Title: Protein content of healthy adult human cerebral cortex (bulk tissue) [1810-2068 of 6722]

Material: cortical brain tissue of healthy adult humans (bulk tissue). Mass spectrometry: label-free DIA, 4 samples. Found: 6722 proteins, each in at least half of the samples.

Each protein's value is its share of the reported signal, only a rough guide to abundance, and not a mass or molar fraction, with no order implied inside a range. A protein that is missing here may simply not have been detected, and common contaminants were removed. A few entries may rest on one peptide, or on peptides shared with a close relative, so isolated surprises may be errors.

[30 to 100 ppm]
gene_name	accession	protein_name
ABRAXAS2	Q15018	BRISC complex subunit Abraxas 2
ACAD9	Q9H845	Complex I assembly factor ACAD9, mitochondrial
ACSL1	P33121	Long-chain-fatty-acid--CoA ligase 1
ACSS3	Q9H6R3	Acyl-CoA synthetase short-chain family member 3, mitochondrial
ACY1	Q03154	Aminoacylase-1
ADAR	P55265	Double-stranded RNA-specific adenosine deaminase
AGFG1	P52594	Arf-GAP domain and FG repeat-containing protein 1
AHSG	P02765	Alpha-2-HS-glycoprotein
AIP	O00170	AH receptor-interacting protein
APOH	P02749	Beta-2-glycoprotein 1
ARL8A	Q96BM9	ADP-ribosylation factor-like protein 8A
ARPIN	Q7Z6K5	Arpin
BCAT1	P54687	Branched-chain-amino-acid aminotransferase, cytosolic
BTF3	P20290	Transcription factor BTF3
BTF3L4	Q96K17	Transcription factor BTF3 homolog 4
CACNB4	O00305	Voltage-dependent L-type calcium channel subunit beta-4
CARHSP1	Q9Y2V2	Calcium-regulated heat-stable protein 1
CCDC124	Q96CT7	Coiled-coil domain-containing protein 124
CCDC25	Q86WR0	Coiled-coil domain-containing protein 25
CCDC39	Q9UFE4	Coiled-coil domain-containing protein 39
CDV3	Q9UKY7	Protein CDV3 homolog
CLIP1	P30622	CAP-Gly domain-containing linker protein 1
CMTM5	Q96DZ9	CKLF-like MARVEL transmembrane domain-containing protein 5
COPB2	P35606	Coatomer subunit beta'
COQ6	Q9Y2Z9	Ubiquinone biosynthesis monooxygenase COQ6, mitochondrial
CPNE1	Q99829	Copine-1
CPNE4	Q96A23	Copine-4
CRBN	Q96SW2	Protein cereblon
CRTAC1	Q9NQ79	Cartilage acidic protein 1
CTSH	P09668	Pro-cathepsin H
CUL1	Q13616	Cullin-1
CYRIA	Q9H0Q0	CYFIP-related Rac1 interactor A
DCLK2	Q8N568	Serine/threonine-protein kinase DCLK2
DIP2C	Q9Y2E4	Disco-interacting protein 2 homolog C
DIPK1B	Q5VUD6	Divergent protein kinase domain 1B
DNAJB6	O75190	DnaJ homolog subfamily B member 6
EHD2	Q9NZN4	EH domain-containing protein 2
EIF3D	O15371	Eukaryotic translation initiation factor 3 subunit D
ELOC	Q15369	Elongin-C
EPN2	O95208	Epsin-2
ERO1A	Q96HE7	ERO1-like protein alpha
EXOG	Q9Y2C4	Nuclease EXOG, mitochondrial
FAM169A	Q9Y6X4	Soluble lamin-associated protein of 75 kDa
FAM3C	Q92520	Protein FAM3C
FBXL16	Q8N461	F-box/LRR-repeat protein 16
FDXR	P22570	NADPH:adrenodoxin oxidoreductase, mitochondrial
GABRA1	P14867	Gamma-aminobutyric acid receptor subunit alpha-1
GDAP1L1	Q96MZ0	Ganglioside-induced differentiation-associated protein 1-like 1
GFM1	Q96RP9	Elongation factor G, mitochondrial
GGH	Q92820	Gamma-glutamyl hydrolase
GJA1	P17302	Gap junction alpha-1 protein
GRPEL1	Q9HAV7	GrpE protein homolog 1, mitochondrial
HOMER1	Q86YM7	Homer protein homolog 1
HTRA2	O43464	Serine protease HTRA2, mitochondrial
HYCC2	Q8IXS8	Hyccin 2
IGHV3OR16-9	A0A0B4J2B5	Immunoglobulin heavy variable 3/OR16-9 (non-functional)
INPP5J	Q15735	Phosphatidylinositol 4,5-bisphosphate 5-phosphatase A
ITGB6	P18564	Integrin beta-6
KARS1	Q15046	Lysine--tRNA ligase
KHDRBS3	O75525	KH domain-containing, RNA-binding, signal transduction-associated protein 3
KLC2	Q9H0B6	Kinesin light chain 2
LIPA	P38571	Lysosomal acid lipase/cholesteryl ester hydrolase
LRRC8A	Q8IWT6	Volume-regulated anion channel subunit LRRC8A
LY6E	Q16553	Lymphocyte antigen 6E
M6PR	P20645	Cation-dependent mannose-6-phosphate receptor
MAP4K4	O95819	Mitogen-activated protein kinase kinase kinase kinase 4
MICOS13	Q5XKP0	MICOS complex subunit MIC13
MPP1	Q00013	55 kDa erythrocyte membrane protein
MYEF2	Q9P2K5	Myelin expression factor 2
MYG1	Q9HB07	MYG1 exonuclease
NAA15	Q9BXJ9	N-alpha-acetyltransferase 15, NatA auxiliary subunit
NAPA	P54920	Alpha-soluble NSF attachment protein
NEBL	O76041	Nebulette
NOMO1	Q15155	BOS complex subunit NOMO1
NPDC1	Q9NQX5	Neural proliferation differentiation and control protein 1
NPTXR	O95502	Neuronal pentraxin receptor
NRBP1	Q9UHY1	Nuclear receptor-binding protein
NRXN2	Q9P2S2	Neurexin-2
NT5DC1	Q5TFE4	5'-nucleotidase domain-containing protein 1
OSTF1	Q92882	Osteoclast-stimulating factor 1
P2RY12	Q9H244	P2Y purinoceptor 12
PDP1	Q9P0J1	[Pyruvate dehydrogenase [acetyl-transferring]]-phosphatase 1, mitochondrial
PIN4	Q9Y237	Peptidyl-prolyl cis-trans isomerase NIMA-interacting 4
PIP4K2C	Q8TBX8	Phosphatidylinositol 5-phosphate 4-kinase type-2 gamma
PPP1R21	Q6ZMI0	Protein phosphatase 1 regulatory subunit 21
PPP2R5C	Q13362	Serine/threonine-protein phosphatase 2A 56 kDa regulatory subunit gamma isoform
PRMT5	O14744	Protein arginine N-methyltransferase 5
RAP1GDS1	P52306	Rap1 GTPase-GDP dissociation stimulator 1
RAPGEF2	Q9Y4G8	Rap guanine nucleotide exchange factor 2
RELA	Q04206	Transcription factor p65
RFTN2	Q52LD8	Raftlin-2
RGS7BP	Q6MZT1	Regulator of G-protein signaling 7-binding protein
RHOT1	Q8IXI2	Mitochondrial Rho GTPase 1
RNASE1	P07998	Ribonuclease pancreatic
RPA1	P27694	Replication protein A 70 kDa DNA-binding subunit
RPL15	P61313	Large ribosomal subunit protein eL15
RPS15	P62841	Small ribosomal subunit protein uS19
RSU1	Q15404	Ras suppressor protein 1
RTN4RL2	Q86UN3	Reticulon-4 receptor-like 2
RUVBL1	Q9Y265	RuvB-like 1
S1PR1	P21453	Sphingosine 1-phosphate receptor 1
S1PR5	Q9H228	Sphingosine 1-phosphate receptor 5
SEC24C	P53992	Protein transport protein Sec24C
SEC31A	O94979	Protein transport protein Sec31A
SEC61B	P60468	Protein transport protein Sec61 subunit beta
SEC62	Q99442	Translocation protein SEC62
SEMA4D	Q92854	Semaphorin-4D
SERBP1	Q8NC51	SERPINE1 mRNA-binding protein 1
SERINC1	Q9NRX5	Serine incorporator 1
SERINC3	Q13530	Serine incorporator 3
SETD7	Q8WTS6	Histone-lysine N-methyltransferase SETD7
SF3B1	O75533	Splicing factor 3B subunit 1
SF3B3	Q15393	Splicing factor 3B subunit 3
SIRT5	Q9NXA8	NAD-dependent protein deacylase sirtuin-5, mitochondrial
SLC30A9	Q6PML9	Proton-coupled zinc antiporter SLC30A9, mitochondrial
SMAP1	Q8IYB5	Stromal membrane-associated protein 1
SNRPD2	P62316	Small nuclear ribonucleoprotein Sm D2
SNTB1	Q13884	Beta-1-syntrophin
SPAG9	O60271	C-Jun-amino-terminal kinase-interacting protein 4
SPCS2	Q15005	Signal peptidase complex subunit 2
SPCS3	P61009	Signal peptidase complex subunit 3
SPOCK1	Q08629	Testican-1
SRGAP3	O43295	SLIT-ROBO Rho GTPase-activating protein 3
SRPK2	P78362	SRSF protein kinase 2
STK24	Q9Y6E0	Serine/threonine-protein kinase 24
STRN3	Q13033	Striatin-3
STXBP5L	Q9Y2K9	Syntaxin-binding protein 5-like
TBCE	Q15813	Tubulin-specific chaperone E
TECR	Q9NZ01	Very-long-chain enoyl-CoA reductase
TIAL1	Q01085	Nucleolysin TIAR
TM9SF3	Q9HD45	Transmembrane 9 superfamily member 3
TMEM163	Q8TC26	Transmembrane protein 163
TMEM43	Q9BTV4	Transmembrane protein 43
TMT1A	Q9H8H3	Thiol S-methyltransferase TMT1A
TPD52L2	O43399	Tumor protein D54
TTR	P02766	Transthyretin
TTYH3	Q9C0H2	Protein tweety homolog 3
U2AF1	Q01081	Splicing factor U2AF 35 kDa subunit
UBA2	Q9UBT2	SUMO-activating enzyme subunit 2
UBA3	Q8TBC4	NEDD8-activating enzyme E1 catalytic subunit
UBE2K	P61086	Ubiquitin-conjugating enzyme E2 K
UBQLN2	Q9UHD9	Ubiquilin-2
UGT8	Q16880	2-hydroxyacylsphingosine 1-beta-galactosyltransferase
VPS45	Q9NRW7	Vacuolar protein sorting-associated protein 45
VPS51	Q9UID3	Vacuolar protein sorting-associated protein 51 homolog
VPS53	Q5VIR6	Vacuolar protein sorting-associated protein 53 homolog
XPO7	Q9UIA9	Exportin-7

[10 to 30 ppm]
gene	accession	protein
AARSD1	Q9BTE6	Alanyl-tRNA editing protein Aarsd1
ACADSB	P45954	Short/branched chain specific acyl-CoA dehydrogenase, mitochondrial
ACOX1	Q15067	Peroxisomal acyl-coenzyme A oxidase 1
ACP2	P11117	Lysosomal acid phosphatase
AGPAT1	Q99943	1-acyl-sn-glycerol-3-phosphate acyltransferase alpha
AGRN	O00468	Agrin
ALDH1L2	Q3SY69	Mitochondrial 10-formyltetrahydrofolate dehydrogenase
APIP	Q96GX9	Methylthioribulose-1-phosphate dehydratase
ARPC4	P59998	Actin-related protein 2/3 complex subunit 4
ATXN2L	Q8WWM7	Ataxin-2-like protein
BCKDHB	P21953	2-oxoisovalerate dehydrogenase subunit beta, mitochondrial
BPNT1	O95861	3'(2'),5'-bisphosphate nucleotidase 1
BSN	Q9UPA5	Protein bassoon
BZW2	Q9Y6E2	eIF5-mimic protein 1
CAMK2A	Q9UQM7	Calcium/calmodulin-dependent protein kinase type II subunit alpha
CD46	P15529	Membrane cofactor protein
CHDH	Q8NE62	Choline dehydrogenase, mitochondrial
CNPY2	Q9Y2B0	Protein canopy homolog 2
CSPG5	O95196	Chondroitin sulfate proteoglycan 5
CUL4B	Q13620	Cullin-4B
DHX15	O43143	ATP-dependent RNA helicase DHX15
DYNLT3	P51808	Dynein light chain Tctex-type 3
EGLN1	Q9GZT9	Egl nine homolog 1
EIF1AX	P47813	Eukaryotic translation initiation factor 1A, X-chromosomal
EIF3F	O00303	Eukaryotic translation initiation factor 3 subunit F
EIF3H	O15372	Eukaryotic translation initiation factor 3 subunit H
ELAVL4	P26378	ELAV-like protein 4
EPS15	P42566	Epidermal growth factor receptor substrate 15
ERLEC1	Q96DZ1	Endoplasmic reticulum lectin 1
ERMP1	Q7Z2K6	Endoplasmic reticulum metallopeptidase 1
EVL	Q9UI08	Ena/VASP-like protein
EXOC1	Q9NV70	Exocyst complex component 1
FAM177A1	Q8N128	Protein FAM177A1
FGA	P02671	Fibrinogen alpha chain
GAD1	Q99259	Glutamate decarboxylase 1
GALC	P54803	Galactocerebrosidase
GAPVD1	Q14C86	GTPase-activating protein and VPS9 domain-containing protein 1
GBE1	Q04446	1,4-alpha-glucan-branching enzyme
GCDH	Q92947	Glutaryl-CoA dehydrogenase, mitochondrial
GMFB	P60983	Glia maturation factor beta
GRIN1	Q05586	Glutamate receptor ionotropic, NMDA 1
GRK2	P25098	Beta-adrenergic receptor kinase 1
H1-10	Q92522	Histone H1.10
HCN1	O60741	Potassium/sodium hyperpolarization-activated cyclic nucleotide-gated channel 1
HDAC2	Q92769	Histone deacetylase 2
HEBP2	Q9Y5Z4	Heme-binding protein 2
HEXB	P07686	Beta-hexosaminidase subunit beta
HMGA1	P17096	High mobility group protein HMG-I/HMG-Y
IAH1	Q2TAA2	Isoamyl acetate-hydrolyzing esterase 1 homolog
IARS1	P41252	Isoleucine--tRNA ligase, cytoplasmic
IGHM	P01871	Immunoglobulin heavy constant mu
IPO5	O00410	Importin-5
JPT1	Q9UK76	Jupiter microtubule associated homolog 1
JUP	P14923	Junction plakoglobin
KPNA3	O00505	Importin subunit alpha-4
LAMTOR3	Q9UHA4	Ragulator complex protein LAMTOR3
LCMT1	Q9UIC8	Leucine carboxyl methyltransferase 1
LMAN1	P49257	Protein ERGIC-53
LRRC57	Q8N9N7	Leucine-rich repeat-containing protein 57
MACROD2	A1Z1Q3	ADP-ribose glycohydrolase MACROD2
MACROH2A2	Q9P0M6	Core histone macro-H2A.2
MARK2	Q7KZI7	Serine/threonine-protein kinase MARK2
MCCC2	Q9HCC0	Methylcrotonoyl-CoA carboxylase beta chain, mitochondrial
NDUFA6	P56556	NADH dehydrogenase [ubiquinone] 1 alpha subcomplex subunit 6
NECAP2	Q9NVZ3	Adaptin ear-binding coat-associated protein 2
NFIC	P08651	Nuclear factor 1 C-type
OGFRL1	Q5TC84	Opioid growth factor receptor-like protein 1
PBDC1	Q9BVG4	Protein PBDC1
PDCD6	O75340	Programmed cell death protein 6
PITPNC1	Q9UKF7	Cytoplasmic phosphatidylinositol transfer protein 1
PKLR	P30613	Pyruvate kinase PKLR
PPAT	Q06203	Amidophosphoribosyltransferase
PPM1F	P49593	Protein phosphatase 1F
PRCP	P42785	Lysosomal Pro-X carboxypeptidase
PRKAR1B	P31321	cAMP-dependent protein kinase type I-beta regulatory subunit
PSMC4	P43686	26S proteasome regulatory subunit 6B
PTBP2	Q9UKA9	Polypyrimidine tract-binding protein 2
PTK2B	Q14289	Protein-tyrosine kinase 2-beta
QARS1	P47897	Glutamine--tRNA ligase
RAB1B	Q9H0U4	Ras-related protein Rab-1B
RCN1	Q15293	Reticulocalbin-1
REEP2	Q9BRK0	Receptor expression-enhancing protein 2
RETREG2	Q8NC44	Reticulophagy regulator 2
RFTN1	Q14699	Raftlin
RIMS3	Q9UJD0	Regulating synaptic membrane exocytosis protein 3
RPA2	P15927	Replication protein A 32 kDa subunit
SBDS	Q9Y3A5	Ribosome maturation protein SBDS
SCN8A	Q9UQD0	Sodium channel protein type 8 subunit alpha
SEL1L	Q9UBV2	Protein sel-1 homolog 1
SEPTIN10	Q9P0V9	Septin-10
SEZ6L	Q9BYH1	Seizure 6-like protein
SEZ6L2	Q6UXD5	Seizure 6-like protein 2
SF3B2	Q13435	Splicing factor 3B subunit 2
SKIC8	Q9GZS3	Superkiller complex protein 8
SLC16A1	P53985	Monocarboxylate transporter 1
SLC30A1	Q9Y6M5	Proton-coupled zinc antiporter SLC30A1
SLC9A6	Q92581	Sodium/hydrogen exchanger 6
SPATA20	Q8TB22	Spermatogenesis-associated protein 20
SRGAP2	O75044	SLIT-ROBO Rho GTPase-activating protein 2
STS	P08842	Steryl-sulfatase
SYT11	Q9BT88	Synaptotagmin-11
SYT2	Q8N9I0	Synaptotagmin-2
TACC1	O75410	Transforming acidic coiled-coil-containing protein 1
TBC1D10B	Q4KMP7	TBC1 domain family member 10B
TMEM65	Q6PI78	Transmembrane protein 65
TPM1	P09493	Tropomyosin alpha-1 chain
TRA2B	P62995	Transformer-2 protein homolog beta
TSC22D1	Q15714	TSC22 domain family protein 1
TTC7B	Q86TV6	Tetratricopeptide repeat protein 7B
VAC14	Q08AM6	Protein VAC14 homolog
VPS41	P49754	Vacuolar protein sorting-associated protein 41 homolog
XPOT	O43592	Exportin-T